Ixodes ricinus V5HDB3 Putative furin-like protease 2

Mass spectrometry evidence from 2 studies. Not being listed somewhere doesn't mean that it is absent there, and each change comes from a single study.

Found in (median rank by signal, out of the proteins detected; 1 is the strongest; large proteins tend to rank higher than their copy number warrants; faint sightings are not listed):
  midgut | rank 420 of 740 (2 studies, 260 to 590)

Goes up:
  1 day of feeding vs unfed [midgut of adult female Ixodes ricinus ticks]: 2x (n=3)
  3 days of feeding vs unfed [midgut of adult female Ixodes ricinus ticks]: 2.5x (n=3)